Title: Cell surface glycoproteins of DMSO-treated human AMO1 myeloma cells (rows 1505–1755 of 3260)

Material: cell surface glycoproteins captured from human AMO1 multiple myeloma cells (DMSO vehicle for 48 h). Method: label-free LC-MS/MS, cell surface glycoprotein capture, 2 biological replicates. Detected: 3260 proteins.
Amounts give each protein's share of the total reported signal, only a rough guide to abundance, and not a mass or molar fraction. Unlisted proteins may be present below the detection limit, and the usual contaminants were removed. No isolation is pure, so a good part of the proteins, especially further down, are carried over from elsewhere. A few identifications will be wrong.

symbol	share (ppm)	seen_in	known_location
ALDH1L1	45	2/2	cytoplasm and cytosol
SIT1	45	2/2	cell membrane
KIAA1217	45	2/2	cytoplasm and cytoskeleton
RAE1	45	2/2	cytoplasm and nucleus
ANKRD44	45	2/2	
SLC30A7	45	2/2	Golgi and cytoplasmic vesicle
DCK	45	2/2	nucleus
TMEM214	45	2/2	endoplasmic reticulum
BTN3A2	44	2/2	cell membrane
DHX33	44	2/2	nucleus and nucleolus
MRPS26	44	2/2	mitochondrion
KRR1	44	1/2	nucleus and nucleolus
RAB21	44	2/2	endoplasmic reticulum and Golgi
NUP62	44	2/2	nucleus and nuclear pore complex
TRUB2	44	2/2	mitochondrion
BAG2	44	2/2	
GLYR1	44	2/2	nucleus and chromosome
SH2B2	44	2/2	cytoplasm and cell membrane
MGST1	44	2/2	endoplasmic reticulum and mitochondrion
TUBB2B	44	2/2	cytoplasm and cytoskeleton
HNRNPLL	44	2/2	
DIP2B	44	2/2	cell projection and dendrite
CNOT3	44	2/2	cytoplasm and nucleus
PSMD4	44	2/2	
LARP4B	43	2/2	cytoplasm and cytosol
CDC5L	43	2/2	nucleus and cytoplasm
FH	43	2/2	mitochondrion and cytoplasm
SEMA4B	43	2/2	membrane
PTPMT1	43	2/2	mitochondrion
ZW10	43	2/2	cytoplasm and endoplasmic reticulum
ARHGAP30	43	2/2	cytoplasmic vesicle
BCAP31	42	2/2	endoplasmic reticulum
ANXA7	42	2/2	
RTCB	42	2/2	nucleus and cytoplasm
ATM	42	2/2	nucleus and cytoplasmic vesicle
TFB2M	42	2/2	mitochondrion
BMPR2	42	2/2	cell membrane
TRA2A	42	2/2	nucleus
DERL2	41	2/2	endoplasmic reticulum
AGPAT5	41	2/2	endoplasmic reticulum and nucleus
PCID2	41	2/2	cytoplasm and nucleus
SDF2L1	41	2/2	endoplasmic reticulum
RCL1	41	2/2	nucleus and nucleolus
PPIG	41	2/2	nucleus
POLR2E	41	2/2	nucleus and nucleolus
PI4KA	41	2/2	cytoplasm and cell membrane
NOL10	41	2/2	nucleus and nucleolus
AK4	41	1/2	mitochondrion
TMX3	41	2/2	endoplasmic reticulum
HARS2	41	2/2	mitochondrion
UBE4A	41	2/2	cytoplasm
NSUN5	41	2/2	nucleus and nucleolus
RPL26L1	41	1/2	
PCYOX1	41	2/2	lysosome
TMEM209	40	2/2	membrane and nucleus
TRPM7	40	2/2	cell membrane and cytoplasmic vesicle membrane
VKORC1L1	40	2/2	endoplasmic reticulum
ECI1	40	2/2	mitochondrion
RNASEH1	40	2/2	cytoplasm
ATP11A	40	2/2	cell membrane and early endosome
CDK12	40	2/2	nucleus
USP47	40	1/2	cytoplasm
UQCR10	40	2/2	mitochondrion
LRRC14B	40	2/2	
SKIC8	40	2/2	nucleus and cytoplasm
GTF3C2	40	2/2	nucleus
UBE3A	40	1/2	cytoplasm and nucleus
NMD3	40	2/2	cytoplasm and nucleus
PHF6	39	2/2	nucleus and nucleolus
ALDH1B1	39	2/2	mitochondrion
RING1	39	2/2	nucleus
UGGT1	39	2/2	endoplasmic reticulum
EDEM3	39	2/2	endoplasmic reticulum
TASOR	39	2/2	nucleus and chromosome
NUP155	39	2/2	nucleus and nuclear pore complex
WDR33	39	2/2	nucleus
FNDC3A	39	2/2	Golgi
DECR1	39	2/2	mitochondrion
CD59	39	1/2	cell membrane and secreted
SNRPA	39	2/2	nucleus
POLR1C	39	2/2	nucleus and nucleolus
NCBP1	39	2/2	nucleus and cytoplasm
LCP1	39	2/2	cytoplasm and cytoskeleton
PITRM1	39	2/2	mitochondrion
DDR2	39	2/2	cell membrane
TRABD	39	2/2	
RCN2	39	2/2	endoplasmic reticulum
MYO6	39	2/2	Golgi and nucleus
TM9SF2	39	2/2	endosome membrane and Golgi
ZBTB21	39	2/2	nucleus
PNPT1	39	2/2	cytoplasm and mitochondrion
RPL39P5/RPL39	39	1/2	
NDUFA7	39	2/2	mitochondrion
TMED4	39	2/2	endoplasmic reticulum
DRG1	39	2/2	nucleus and cytoplasm
ZNF24	39	2/2	nucleus
PMM2	38	1/2	cytoplasm
DCXR	38	2/2	membrane
QRICH1	38	2/2	nucleus and cytoplasm
MLKL	38	1/2	cytoplasm and cell membrane
MMS19	38	2/2	nucleus and cytoplasm
SMARCE1	38	2/2	nucleus
KIF5B	38	2/2	cytoplasm and cytoskeleton
SNRPE	38	2/2	cytoplasm and cytosol
DNAJC10	38	2/2	endoplasmic reticulum
C1QBP	38	2/2	mitochondrion and nucleus
ZNF384	38	2/2	nucleus
LMF2	38	2/2	endoplasmic reticulum
NOP9	38	2/2	
SLCO4A1	38	2/2	cell membrane
MACROH2A1	38	2/2	nucleus and chromosome
H1-5	38	2/2	nucleus and chromosome
MRPS16	38	2/2	mitochondrion
DPY19L1	38	2/2	endoplasmic reticulum
THOC1	37	2/2	nucleus and nucleoplasm
IKBIP	37	2/2	endoplasmic reticulum
IFIH1	37	1/2	cytoplasm and nucleus
MAPRE2	37	2/2	cytoplasm and cytoskeleton
PSMD5	37	1/2	
LSM12	37	2/2	cytoplasm
CPNE1	37	2/2	nucleus and cytoplasm
PRORP	37	2/2	mitochondrion
LIMD1	37	2/2	cytoplasm and nucleus
ALDH9A1	37	2/2	cytoplasm and cytosol
SFXN3	37	1/2	mitochondrion
GALNT1	37	2/2	Golgi and secreted
HLA-DQA1	37	2/2	cell membrane and endoplasmic reticulum
NOL6	37	2/2	nucleus and nucleolus
MGRN1	37	2/2	early endosome and cytoplasm
STAT3	37	2/2	cytoplasm and nucleus
FIP1L1	37	2/2	nucleus
DDX50	37	2/2	nucleus and nucleolus
MRPL15	37	2/2	mitochondrion
DDX49	37	2/2	nucleus and nucleolus
FUBP3	37	2/2	nucleus
NUP88	37	2/2	nucleus and nuclear pore complex
DNAJB6	37	2/2	cytoplasm and perinuclear region
LPCAT3	37	2/2	endoplasmic reticulum
MRPS2	37	2/2	mitochondrion
NUFIP2	37	2/2	nucleus and cytoplasm
SFXN2	36	2/2	mitochondrion
BAG6	36	2/2	cytoplasm and cytosol
SLCO3A1	36	2/2	basolateral cell membrane and apical cell membrane
PHKB	36	2/2	cell membrane
GOLPH3L	36	2/2	Golgi
PPP4R3B	36	2/2	cytoplasm and cytoskeleton
UTP3	36	1/2	nucleus and nucleolus
NME3	36	2/2	mitochondrion and cytoplasm
IL27RA	36	2/2	membrane
NT5E	36	2/2	cell membrane
REPIN1	36	2/2	nucleus and cytoplasm
KDM3B	36	2/2	nucleus
NDUFAF1	36	2/2	mitochondrion
ITCH	36	2/2	cell membrane and cytoplasm
CSNK2B	36	2/2	nucleus
SLC33A1	36	2/2	endoplasmic reticulum
USP14	36	2/2	cytoplasm and cell membrane
FYTTD1	36	2/2	nucleus and nucleoplasm
DDX28	36	2/2	nucleus and mitochondrion
SLC37A4	36	2/2	endoplasmic reticulum
MAGEC1	36	2/2	cytoplasm
HDAC1	36	2/2	nucleus
USP34	36	2/2	
LASP1	35	1/2	cytoplasm and cell cortex
YIF1B	35	2/2	endoplasmic reticulum and Golgi
CUL4B	35	2/2	cytoplasm and nucleus
PRNP	35	2/2	cell membrane and Golgi
IMP3	35	2/2	nucleus and nucleolus
VIRMA	35	2/2	nucleus and nucleoplasm
MPV17	35	2/2	mitochondrion
RDH11	35	2/2	endoplasmic reticulum
DPAGT1	35	2/2	endoplasmic reticulum
EIF2B1	35	1/2	cytoplasm and cytosol
SACM1L	35	2/2	endoplasmic reticulum and Golgi
GRB2	35	2/2	nucleus and cytoplasm
CNOT2	35	2/2	cytoplasm and nucleus
RASA3	35	2/2	cell membrane
DCBLD1	35	2/2	membrane
TSPAN14	35	2/2	cell membrane
PMVK	35	2/2	cytoplasm and cytosol
NELFB	34	2/2	nucleus
RAB3GAP1	34	1/2	cytoplasm and endoplasmic reticulum
IPO8	34	2/2	cytoplasm and nucleus
ERLIN1	34	2/2	endoplasmic reticulum
PA2G4	34	2/2	cytoplasm and nucleus
ITGB5	34	2/2	cell membrane
NUP54	34	2/2	nucleus and nuclear pore complex
POR	34	2/2	endoplasmic reticulum
FGD3	34	1/2	cytoplasm and cytoskeleton
SNRPG/SNRPGP15	34	2/2	cytoplasm and cytosol
ELAC2	34	2/2	mitochondrion and nucleus
RNPEP	34	1/2	secreted
METTL15	34	2/2	mitochondrion
ATP5PF	34	1/2	mitochondrion
SYNGR2	34	2/2	cytoplasmic vesicle membrane and cytoplasmic vesicle
CRTAP	34	2/2	secreted and extracellular space
RUFY1	34	2/2	early endosome membrane
MRPL18	34	2/2	mitochondrion
TTC27	34	2/2	
PRUNE1	34	2/2	cytoplasm and nucleus
EZR	34	2/2	apical cell membrane and cell projection
ESF1	34	2/2	nucleus and nucleolus
AGRN	34	2/2	secreted and extracellular space
NECTIN2	34	2/2	cell membrane
EIF3H	34	1/2	cytoplasm
PTGES3	34	1/2	cytoplasm
VPS51	34	2/2	Golgi and recycling endosome
FKBP11	34	2/2	membrane
SPTLC1	34	2/2	endoplasmic reticulum
GTF3C4	34	2/2	nucleus
HDLBP	34	2/2	cytoplasm and nucleus
L2HGDH	34	2/2	mitochondrion
RPS15	34	2/2	cytoplasm
MRPL21	34	2/2	mitochondrion
HEATR5B	34	2/2	cytoplasm and perinuclear region
APOOL	34	2/2	mitochondrion
PREB	33	2/2	endoplasmic reticulum and nucleus
UBE2J1	33	2/2	endoplasmic reticulum
ZNF687	33	2/2	cytoplasm and nucleus
COG4	33	2/2	cytoplasm and cytosol
CAPZA1	33	2/2	cytoplasm and cytoskeleton
MRPL10	33	2/2	mitochondrion
PARL	33	2/2	mitochondrion and nucleus
AKAP8L	33	2/2	nucleus and pml body
AURKB	33	2/2	nucleus and chromosome
FKBP8	33	1/2	mitochondrion
LAX1	33	2/2	cell membrane
EXOC3	33	2/2	cytoplasm and perinuclear region
NDRG3	33	2/2	
POLD3	33	2/2	cytoplasm and nucleus
COPG2	33	2/2	cytoplasm and cytosol
NDUFB3	33	2/2	mitochondrion
GNB1	33	2/2	
MCU	32	2/2	mitochondrion
WDR18	32	1/2	nucleus and nucleolus
GMPPB	32	2/2	cytoplasm
SART1	32	2/2	nucleus
TMEM70	32	2/2	mitochondrion
SUSD3	32	1/2	cell membrane
CSDE1	32	2/2	cytoplasm and stress granule
COQ5	32	2/2	mitochondrion
NUDT21	32	2/2	nucleus and cytoplasm
INTS12	32	2/2	nucleus
YIPF5	32	2/2	endoplasmic reticulum and Golgi
RASA4B/RASA4	32	2/2	cytoplasm and cytosol
PIK3C3	32	2/2	midbody and late endosome
ABT1	32	2/2	nucleus and nucleolus
DDX31	32	2/2	nucleus and nucleolus
CHTOP	32	2/2	nucleus and nucleolus
PPP2R2A	32	2/2	
NEMP1	32	2/2	nucleus